== rnt – Ribonuclease T, Pseudomonas aeruginosa [Q9HY82] ==

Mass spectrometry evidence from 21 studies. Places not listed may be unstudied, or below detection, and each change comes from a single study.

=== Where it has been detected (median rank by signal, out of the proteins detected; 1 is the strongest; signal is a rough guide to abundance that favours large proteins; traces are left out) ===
- cultured cells — no. 1300 of 2800 (17 studies, middle half 1100 to 1500)
- intracellular in epithelial cells (Pseudomonas aeruginosa with Homo sapiens) — no. 1900 of 4200 (1 study)
- cultured cells (Pseudomonas aeruginosa with Pseudomonas phage WCHPA-P1) — no. 1900 of 3400 (1 study)
- cultured cells (Pseudomonas aeruginosa with Pseudomonas phage phiKZ) — no. 1900 of 3000 (2 studies, 1600 to 2100)

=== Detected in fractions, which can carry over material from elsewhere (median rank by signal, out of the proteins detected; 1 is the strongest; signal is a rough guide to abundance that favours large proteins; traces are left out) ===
- cultured cells, extracellular vesicles — no. 260 of 1800 (1 study)

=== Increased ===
- 10 µM calprotectin vs untreated [Pseudomonas aeruginosa PA14 cells grown in metal-replete chemically defined medium]: 1.7-fold (n=5)
- oxaborole-resistant mutant 10 vs wild type [Pseudomonas aeruginosa cultured in LB medium to early stationary phase]: 1.8-fold (n=4)
- oxaborole-resistant mutant 11 vs wild type [Pseudomonas aeruginosa cultured in LB medium to early stationary phase]: 1.6-fold (n=4)